**Preprotein translocase, YajC subunit (yajC), Staphylococcus aureus**

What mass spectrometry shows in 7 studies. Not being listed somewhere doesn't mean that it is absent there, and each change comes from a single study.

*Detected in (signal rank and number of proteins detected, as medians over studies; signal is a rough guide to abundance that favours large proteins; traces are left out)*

* cultured cells; no. 200 of 1400 (7 studies, 61 to 450)

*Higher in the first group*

* 6 µM L15 (5 h) vs DMSO [Staphylococcus aureus USA300 Lac (JE2) cells]: 1.5× (n=4)

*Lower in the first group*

* 6 h vs 3 h of growth [secreted proteins from Staphylococcus aureus USA300 LAC cultures grown in TSB]: 7.9× (n=4)
* 16 h vs 3 h of growth [secreted proteins from Staphylococcus aureus USA300 LAC cultures grown in TSB]: 3.5× (n=4)